**CPSF2 – Cleavage and polyadenylation specificity factor subunit 2 in Bos taurus**

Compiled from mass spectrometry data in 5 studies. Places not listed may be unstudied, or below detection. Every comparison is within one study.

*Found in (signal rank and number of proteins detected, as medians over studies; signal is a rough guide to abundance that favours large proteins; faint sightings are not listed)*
  MDBK cells (Bos taurus with Caprine alphaherpesvirus 1)	#1500 of 3100 (1 study)
  MDBK cells	#1600 of 3100 (1 study)
  granulosa cells	#2000 of 4100 (1 study)
  myoblasts	#3200 of 4800 (1 study)

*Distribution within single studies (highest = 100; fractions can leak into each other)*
  endometrium decellularized extracellular matrix 100, oviduct decellularized extracellular matrix 56, ovarian medulla decellularized extracellular matrix 43, ovarian cortex decellularized extracellular matrix 32

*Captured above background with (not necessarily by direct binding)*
  anti-alpha4s pull-down vs OX8 control antibody pull-down [immunoprecipitates from bovine testis]: 18x (n=4)

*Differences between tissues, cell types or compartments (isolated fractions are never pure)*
  endometrium vs oviduct [Bos taurus decellularized extracellular matrix]: 1.7x higher (n=10)